## Homo sapiens NANS (N-acetylneuraminate-9-phosphate synthase) [Q9NR45] (entries 1 to 278 of 1112)

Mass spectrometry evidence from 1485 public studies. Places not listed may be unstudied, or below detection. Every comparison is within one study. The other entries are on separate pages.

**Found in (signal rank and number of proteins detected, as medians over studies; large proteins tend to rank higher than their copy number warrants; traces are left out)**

- NCI-H929 cells: no. 120 of 8500 (1 study)
- prostate cancer organoids: no. 110 of 7100 (1 study)
- endothelial colony forming cells: no. 180 of 8300 (1 study)
- bone marrow plasma cells: no. 150 of 4900 (2 studies, 99 to 200)
- SK-MEL-239 cells: no. 160 of 4700 (1 study)
- MNT-1 cells: no. 190 of 5800 (2 studies, 160 to 220)
- aortic smooth muscle cells: no. 210 of 5300 (1 study)
- kidney endothelial cells: no. 280 of 8500 (1 study)
- BxPC-3 cells: no. 180 of 3300 (3 studies, 180 to 760)
- cardiac endothelial cells: no. 300 of 8400 (1 study)
- blood outgrowth endothelial cells: no. 300 of 8300 (1 study)
- brain endothelial cells: no. 300 of 8500 (1 study)
- lung endothelial cells: no. 300 of 8500 (1 study)
- liver endothelial cells: no. 320 of 8400 (1 study)
- MFM223 and MDA-MB-231 cells: no. 310 of 6900 (1 study)
- exocrine pancreas: no. 290 of 5800 (2 studies, 250 to 330)
- H441 cells: no. 350 of 7700 (2 studies, 180 to 520)
- air-liquid interface bronchial epithelial cultures (Homo sapiens with Rhinovirus C): no. 180 of 1900 (1 study)
- iPSC-derived endothelial cells: no. 330 of 6700 (1 study)
- lung microvascular endothelial cells: no. 280 of 4600 (1 study)
- nasal epithelium ALI culture: no. 270 of 4300 (1 study)
- HMEC-1 cells: no. 240 of 3300 (1 study)
- intermediate monocytes: no. 270 of 4100 (1 study)
- upper respiratory tract swabs (Homo sapiens with Severe acute respiratory syndrome coronavirus 2): no. 140 of 1200 (1 study)
- colon mucosa: no. 260 of 3700 (4 studies, 180 to 560)
- cholangiocytes: no. 380 of 7500 (1 study)
- choroid plexus organoids: no. 340 of 6300 (1 study)
- KMS-34 cells: no. 300 of 4700 (1 study)
- nasal epithelium ALI culture (Homo sapiens with Severe acute respiratory syndrome coronavirus 2): no. 300 of 4300 (1 study)
- LS180 cells: no. 470 of 11000 (1 study)
- SW1463 cells: no. 430 of 8600 (1 study)
- prostate: no. 230 of 2500 (5 studies, 130 to 390)
- HLE-B3 cells: no. 320 of 4600 (1 study)
- Hs68 cells: no. 160 of 1200 (1 study)
- AC16 cells (Homo sapiens with Severe acute respiratory syndrome coronavirus 2): no. 320 of 4400 (1 study)
- RERF-LC-KJ cells: no. 280 of 3300 (1 study)
- HPAF-II cells: no. 260 of 2700 (3 studies, 220 to 680)
- colon goblet cells: no. 410 of 6800 (1 study)
- 1321N1 cells: no. 530 of 11000 (1 study)
- MCF7 and T47D cells: no. 440 of 7400 (1 study)
- hCMEC/D3 cells: no. 390 of 5500 (2 studies, 360 to 420)
- lymphoma cell lines: no. 510 of 9100 (1 study)
- PSN1 cells: no. 510 of 8900 (1 study)
- transplanted colon organoids: no. 370 of 4700 (1 study)
- KM12SM cells: no. 450 of 6700 (1 study)
- KM12C cells: no. 450 of 6800 (1 study)
- JJN-3 cells: no. 510 of 8400 (1 study)
- rectal cancer: no. 350 of 4000 (1 study)
- monocyte-derived mature dendritic cells (Homo sapiens with Human alphaherpesvirus 1): no. 350 of 3900 (1 study)
- colorectal adenoma: no. 410 of 5200 (2 studies, 280 to 530)
- IMR-90 cells: no. 490 of 7500 (1 study)
- monocyte-derived mature dendritic cells: no. 350 of 3900 (1 study)
- iPSC-derived macrophages: no. 380 of 4500 (4 studies, 260 to 660)
- microglia: no. 490 of 7200 (1 study)
- ARPE-19 cells: no. 460 of 6600 (2 studies, 420 to 500)
- OE19 cells: no. 330 of 3200 (1 study)
- monocyte-derived mature dendritic cells (Homo sapiens with Human alphaherpesvirus 2): no. 370 of 3900 (1 study)
- nasal mucosa: no. 290 of 2400 (2 studies, 170 to 420)
- mature monocyte-derived dendritic cells (Homo sapiens with human herpesvirus 1): no. 370 of 3800 (1 study)
- HFFF-TERT fibroblasts (Homo sapiens with Human betaherpesvirus 5): no. 510 of 7000 (2 studies, 480 to 530)
- mammary epithelial and breast cancer cell lines: no. 400 of 4300 (1 study)
- Merkel cell carcinoma xenograft tumor (Homo sapiens with Mus musculus): no. 630 of 11000 (1 study)
- prostate tumor orthograft (Homo sapiens with Mus musculus): no. 330 of 3000 (1 study)
- cancer-associated fibroblasts: no. 500 of 6700 (2 studies, 410 to 600)
- mature monocyte-derived dendritic cells (Homo sapiens with human herpesvirus 2): no. 380 of 3800 (1 study)
- H1299 cells: no. 530 of 7300 (3 studies, 400 to 880)
- lung adenocarcinoma cells: no. 470 of 5600 (3 studies, 440 to 620)
- HepG2 cells: no. 490 of 6000 (20 studies, middle half 350 to 660)
- HCC1937 cells: no. 400 of 4100 (1 study)
- cartilage chondrocytes: no. 350 of 3100 (1 study)
- cardiac fibroblasts: no. 360 of 3200 (2 studies, 220 to 490)
- A375R cells: no. 480 of 5600 (1 study)
- honeycomb cyst airway: no. 380 of 3500 (1 study)
- C3A cells: no. 380 of 3400 (1 study)
- LS1034 cells: no. 580 of 7900 (1 study)
- placenta barrier model: no. 550 of 7000 (1 study)
- HepAD38 cells: no. 440 of 4400 (1 study)
- osteosarcoma cells: no. 560 of 7100 (1 study)
- colorectal cancer organoids: no. 530 of 6200 (3 studies, 410 to 720)
- lung airway cells: no. 260 of 1500 (1 study)
- mature monocyte-derived dendritic cells: no. 410 of 3800 (1 study)
- OKF6/TERT1 cells: no. 430 of 4100 (1 study)
- GAMG cells: no. 560 of 7000 (2 studies, 350 to 780)
- DU145 cells: no. 540 of 6200 (2 studies, 330 to 740)
- coronary artery endothelial cells: no. 430 of 3900 (4 studies, 310 to 600)
- intervertebral disc (Homo sapiens with Mycobacterium tuberculosis): no. 260 of 1400 (1 study)
- pancreatic islets: no. 470 of 4700 (3 studies, 380 to 500)
- K562 cells: no. 540 of 5900 (23 studies, middle half 380 to 780)
- luminal progenitor cells: no. 540 of 5800 (1 study)
- bone marrow mesenchymal stem cells: no. 440 of 4000 (3 studies, 430 to 740)
- HMy2.C1R cells: no. 620 of 7700 (1 study)
- pancreatic cancer cells: no. 560 of 6300 (3 studies, 310 to 2100)
- mesenchymal stem cells: no. 570 of 6300 (3 studies, 550 to 1000)
- tumor interstitial fluid: no. 340 of 2200 (1 study)
- MDA-MB-415 cells: no. 460 of 4000 (1 study)
- HK-2 cells (Homo sapiens with Severe acute respiratory syndrome coronavirus 2): no. 480 of 4300 (1 study)
- SCC61 cells: no. 420 of 3300 (1 study)
- BT-474 cells: no. 550 of 5800 (4 studies, 350 to 1500)
- aortic endothelial cells: no. 570 of 6100 (2 studies, 360 to 780)
- tumor: no. 580 of 6200 (1 study)
- LNCaP cells: no. 520 of 5000 (8 studies, middle half 390 to 780)
- UPMM3 cells: no. 420 of 3200 (1 study)
- low-grade serous ovarian carcinoma cell lines: no. 550 of 5500 (1 study)
- iPSC-derived microglia: no. 520 of 4800 (4 studies, 400 to 730)
- seminal plasma: no. 210 of 780 (1 study)
- pancreatic neuroendocrine neoplasm: no. 620 of 7000 (1 study)
- HUVEC: no. 590 of 6000 (7 studies, 240 to 930)
- pericytes: no. 610 of 6500 (1 study)
- LPS141 cells: no. 620 of 6600 (1 study)
- MEG-01 cells: no. 650 of 7300 (2 studies, 530 to 770)
- colon: no. 500 of 4300 (9 studies, middle half 260 to 610)
- LGG275 astrocytoma cells: no. 560 of 5300 (1 study)
- RPE1 cells: no. 430 of 3000 (5 studies, 290 to 590)
- colorectal tumor: no. 490 of 4000 (5 studies, 220 to 740)
- pancreatic stellate cells: no. 400 of 2600 (2 studies, 340 to 460)
- limbal epithelial stem cells: no. 500 of 4100 (1 study)
- HT-29 cells: no. 660 of 7100 (6 studies, 300 to 2100)
- DKFZ-BT66 cells: no. 590 of 5700 (1 study)
- urothelial cells (Homo sapiens with BK polyomavirus): no. 680 of 7500 (1 study)
- RPMI-8226 cells: no. 550 of 4900 (3 studies, 540 to 600)
- urothelial cells: no. 690 of 7500 (1 study)
- UPMM2 cells: no. 430 of 3000 (1 study)
- ascending colon: no. 380 of 2300 (1 study)
- hTERT RPE-1 cells: no. 680 of 7100 (3 studies, 330 to 1300)
- pancreatic ductal adenocarcinoma xenograft (Homo sapiens with Mus musculus): no. 430 of 2800 (1 study)
- retinal pigment epithelium: no. 690 of 7100 (1 study)
- NCH82 cells: no. 420 of 2600 (1 study)
- meibomian gland carcinoma cells: no. 500 of 3800 (1 study)
- pancreas: no. 420 of 2600 (7 studies, 120 to 570)
- internal thoracic artery endothelial cells: no. 450 of 3000 (1 study)
- tear fluid: no. 430 of 2700 (6 studies, 330 to 690)
- pancreatic cancer cell lines: no. 490 of 3500 (1 study)
- lung tumor: no. 570 of 4700 (5 studies, 550 to 820)
- trophectoderm-like cells: no. 780 of 8600 (1 study)
- nasal secretions: no. 310 of 1400 (1 study)
- paraganglioma: no. 490 of 3500 (1 study)
- HCC827 cells: no. 560 of 4500 (2 studies, 430 to 690)
- A-498 cells: no. 620 of 5300 (2 studies, 460 to 770)
- NCI-H1975 cells: no. 620 of 5500 (2 studies, 510 to 740)
- SNU-387 cells: no. 670 of 6300 (2 studies, 350 to 980)
- pancreatic tumor: no. 600 of 5100 (4 studies, 450 to 650)
- podocytes: no. 440 of 2700 (2 studies, 340 to 540)
- OECM-1 cells: no. 690 of 6700 (1 study)
- prostate cancer cells: no. 770 of 8400 (2 studies, 280 to 1300)
- HUVEC-CS cells: no. 650 of 5900 (1 study)
- MCF7 cells: no. 560 of 4200 (36 studies, middle half 410 to 730)
- LNCaP AI cells: no. 700 of 6700 (1 study)
- myoblasts (Homo sapiens with Zika virus): no. 490 of 3300 (1 study)
- MD55A3 cells: no. 750 of 7700 (1 study)
- primary hepatocytes: no. 610 of 4900 (3 studies, 530 to 720)
- AMO-1 cells: no. 540 of 3900 (2 studies, 500 to 590)
- MM.1S cells: no. 650 of 5600 (8 studies, middle half 480 to 990)
- colon organoids: no. 500 of 3300 (3 studies, 240 to 790)
- BLM cells: no. 770 of 7700 (1 study)
- EGI-1 cells: no. 670 of 5800 (1 study)
- CD34+ hematopoietic stem/progenitor cells: no. 730 of 7000 (1 study)
- SaOS-2 cells: no. 650 of 5400 (2 studies, 260 to 1000)
- distal colon: no. 350 of 1600 (1 study)
- VL-17A cells: no. 690 of 6100 (1 study)
- UT-7 cells: no. 680 of 5900 (1 study)
- Panc 10.05 cells: no. 660 of 5500 (1 study)
- OVCAR-8 cells: no. 700 of 6000 (3 studies, 430 to 780)
- AGS cells: no. 650 of 5300 (3 studies, 580 to 1300)
- skin organoid epidermis: no. 760 of 7100 (1 study)
- Ramos cells: no. 610 of 4500 (5 studies, 400 to 1600)
- SW480 and SW620 cells: no. 550 of 3700 (1 study)
- SK-MEL-147 cells: no. 810 of 8000 (1 study)
- skeletal muscle myotubes: no. 530 of 3400 (2 studies, 470 to 590)
- umbilical vein endothelial cells: no. 580 of 4100 (6 studies, 480 to 1000)
- ovarian tumor: no. 780 of 7300 (3 studies, 450 to 1000)
- PLB-985 cells: no. 700 of 5900 (1 study)
- mobilized peripheral blood CD34+ cells: no. 830 of 8300 (1 study)
- hTERT-BJ-5ta fibroblasts: no. 440 of 2300 (1 study)
- sperm: no. 520 of 3200 (8 studies, middle half 390 to 780)
- Mono-Mac-6 cells: no. 710 of 6000 (1 study)
- peripheral blood leukocytes: no. 590 of 4100 (1 study)
- T47D cells: no. 600 of 4300 (8 studies, middle half 420 to 880)
- dentate gyrus: no. 650 of 4900 (1 study)
- teratoma: no. 540 of 3400 (1 study)
- H226 cells: no. 520 of 3100 (1 study)
- differentiated neural progenitor cells: no. 720 of 5900 (1 study)
- proximal colon: no. 370 of 1600 (1 study)
- monocyte-derived macrophages: no. 590 of 3900 (10 studies, middle half 450 to 640)
- SW480 cells: no. 760 of 6500 (9 studies, middle half 710 to 1000)
- fibroblasts (Homo sapiens with human cytomegalovirus): no. 780 of 6600 (1 study)
- H4 cells: no. 690 of 5100 (1 study)
- small airway: no. 490 of 2600 (1 study)
- pericytes (Homo sapiens with Human immunodeficiency virus 1 with Severe acute respiratory syndrome coronavirus 2): no. 780 of 6500 (1 study)
- renal proximal tubular epithelial cells: no. 840 of 7500 (1 study)
- endothelial cells: no. 640 of 4300 (1 study)
- A431/CCKBR cells: no. 580 of 3500 (1 study)
- T24 cells: no. 640 of 4400 (4 studies, 560 to 710)
- HFFF-TERT fibroblasts: no. 810 of 6900 (2 studies, 580 to 1000)
- myospheres: no. 480 of 2500 (1 study)
- SK-N-BE(2)-C cells: no. 670 of 4700 (1 study)
- LM2 cells: no. 840 of 7400 (1 study)
- WPMY-1 cells: no. 540 of 3100 (1 study)
- bronchoalveolar lavage fluid: no. 430 of 1900 (4 studies, 310 to 780)
- HCA2 fibroblasts: no. 430 of 2000 (1 study)
- alveolar type 2 epithelial cells: no. 500 of 2600 (1 study)
- pericytes (Homo sapiens with Severe acute respiratory syndrome coronavirus 2): no. 790 of 6500 (1 study)
- semen: no. 350 of 1300 (2 studies, 280 to 410)
- germinal vesicle oocytes: no. 760 of 6000 (1 study)
- intestinal epithelial cell monolayers: no. 730 of 5500 (1 study)
- articular chondrocytes: no. 620 of 4000 (2 studies, 360 to 880)
- LM3 cells: no. 720 of 5300 (1 study)
- HCC38 cells: no. 310 of 960 (1 study)
- AML blasts: no. 760 of 5800 (2 studies, 350 to 1200)
- tear fluid and conjunctival cells: no. 330 of 1100 (1 study)
- melanoma: no. 860 of 7300 (3 studies, 530 to 1900)
- EBC-1 cells: no. 710 of 5000 (2 studies, 590 to 830)
- MV4-11 cells: no. 800 of 6300 (6 studies, 630 to 1400)
- COR-L24 cells: no. 930 of 8500 (1 study)
- glioblastoma cells: no. 800 of 6400 (5 studies, 620 to 1500)
- renal proximal tubular epithelial cells (Homo sapiens with BK polyomavirus): no. 870 of 7500 (1 study)
- MKL-1 cells (Homo sapiens with Merkel cell polyomavirus): no. 630 of 3900 (1 study)
- AC16 cells: no. 810 of 6500 (2 studies, 280 to 1300)
- lentoid bodies: no. 940 of 8700 (1 study)
- BT-549 cells: no. 780 of 5900 (4 studies, 640 to 1000)
- endometrial organoids: no. 330 of 1100 (1 study)
- exocrine pancreas parenchyma: no. 500 of 2500 (1 study)
- leukemic stem/progenitor cells: no. 900 of 7800 (1 study)
- KGN cells: no. 650 of 4100 (3 studies, 620 to 860)
- H460 cells: no. 710 of 4800 (2 studies, 610 to 800)
- NT2-D1 cells: no. 710 of 4800 (1 study)
- GP2d cells: no. 810 of 6200 (1 study)
- A1847 cells: no. 680 of 4400 (1 study)
- Ewing sarcoma cells: no. 880 of 7300 (1 study)
- DLD-1 cells: no. 670 of 4200 (8 studies, middle half 600 to 710)
- UPMD2 cells: no. 580 of 3200 (1 study)
- OCI cells: no. 550 of 2900 (1 study)
- HFFF-TERT fibroblasts (Homo sapiens with Vaccinia virus): no. 860 of 6900 (2 studies, 610 to 1100)
- gastric cancer cell lines: no. 900 of 7500 (1 study)
- medulloblastoma tumor: no. 940 of 8300 (1 study)
- iPSC-derived neurons: no. 860 of 6800 (6 studies, 310 to 1200)
- 2-cell embryo: no. 810 of 6100 (1 study)
- osteoblasts: no. 880 of 7100 (1 study)
- intestinal organoid monolayers (Homo sapiens with microbial community): no. 830 of 6300 (1 study)
- N/TERT keratinocytes: no. 720 of 4700 (1 study)
- A431 cells: no. 820 of 6200 (4 studies, 770 to 3400)
- cultured cancer cells: no. 960 of 8300 (1 study)
- imBMEP-A cells: no. 630 of 3500 (1 study)
- SW48 cells: no. 610 of 3400 (1 study)
- OPM-2 cells: no. 960 of 8100 (1 study)
- cardiac organoids: no. 770 of 5200 (2 studies, 760 to 780)
- U1 cells (Homo sapiens with Human immunodeficiency virus 1): no. 860 of 6400 (1 study)
- OV81.2 cells: no. 910 of 7200 (1 study)
- telencephalic organoids: no. 820 of 5900 (1 study)
- WaGa cells (Homo sapiens with Merkel cell polyomavirus): no. 690 of 4200 (1 study)
- A375 cells: no. 800 of 5600 (16 studies, middle half 610 to 1200)
- RC-K8 cells: no. 950 of 7800 (1 study)
- SK-MEL-28 cells: no. 900 of 7000 (2 studies, 680 to 1100)
- ileum: no. 640 of 3500 (1 study)
- MIA PaCa-2 cells: no. 770 of 5100 (13 studies, middle half 620 to 940)
- WI-38 cells: no. 540 of 2500 (1 study)
- glioma stem cells: no. 910 of 7000 (3 studies, 670 to 940)
- bone marrow mesenchymal stromal cells: no. 760 of 4800 (2 studies, 580 to 940)
- CHME3 cells: no. 670 of 3800 (1 study)
- SK-BR-3 cells: no. 810 of 5600 (3 studies, 350 to 1100)
- 293T cells: no. 800 of 5400 (2 studies, 630 to 980)
- HEK293T cells: no. 780 of 5100 (48 studies, middle half 590 to 1100)
- olfactory neuroepithelial cells: no. 590 of 2900 (1 study)
- gingival fibroblasts (Homo sapiens with Human alphaherpesvirus 1): no. 790 of 5200 (1 study)
- HEK293T cells (Homo sapiens with Severe acute respiratory syndrome coronavirus 2): no. 800 of 5200 (1 study)
- iPSC-derived cardiomyocyte differentiation culture: no. 730 of 4400 (1 study)
- H4 neuroglioma cells: no. 650 of 3500 (1 study)
- HEK293 Flp-In cells: no. 1000 of 8400 (1 study)
- LX-2 cells: no. 950 of 7300 (2 studies, 640 to 1300)
- 293T cells (Homo sapiens with Severe acute respiratory syndrome coronavirus 2): no. 970 of 7600 (1 study)
- SNU-475 cells: no. 360 of 1000 (1 study)
- blood: no. 520 of 2200 (2 studies, 420 to 620)
- circulating osteoprogenitor cells: no. 600 of 2900 (1 study)
- dermal lymphatic endothelial cells: no. 760 of 4600 (1 study)
- JeKo-1 cells: no. 840 of 5500 (1 study)
- MRC-5 cells (Homo sapiens with Simian adenovirus Y25 with Severe acute respiratory syndrome coronavirus 2): no. 870 of 5900 (1 study)
- myoblasts: no. 580 of 2700 (2 studies, 500 to 660)
- LNCaP-abl cells: no. 490 of 1900 (1 study)
- RKO cells: no. 820 of 5200 (9 studies, middle half 440 to 910)